Right atrial proteome of horses with persistent atrial fibrillation compared with control horses

Right atrial myocardial biopsies were compared between horses with early-stage, naturally occurring persistent atrial fibrillation and control horses. In atrial fibrillation the atria beat rapidly and irregularly, which over time remodels their contractile machinery, metabolism and extracellular matrix. Proteins were measured by label-free data-independent mass spectrometry.

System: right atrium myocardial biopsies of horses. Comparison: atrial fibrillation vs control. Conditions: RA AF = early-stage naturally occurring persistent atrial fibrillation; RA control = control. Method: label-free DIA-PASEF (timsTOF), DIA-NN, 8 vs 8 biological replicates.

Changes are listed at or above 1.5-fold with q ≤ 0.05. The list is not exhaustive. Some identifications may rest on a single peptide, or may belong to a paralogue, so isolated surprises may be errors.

Of 3038 proteins tested, none was higher and 1 lower in “RA AF” than in “RA control”.

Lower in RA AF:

| symbol | protein name | factor | same direction in | q |
| --- | --- | --- | --- | --- |
| MYOM1 | Isoform of A0A9L0SLX0, Myomesin 1 | 1.7x | 8/8 | 0.02 |

Alpha-fetoprotein, higher in fibrillating atria, is a plasma protein, so its level in tissue may partly reflect the blood the biopsy contains. Myomesin 1, lower in fibrillating atria, is a structural protein of the sarcomere M-band, in line with remodelling of the contractile apparatus.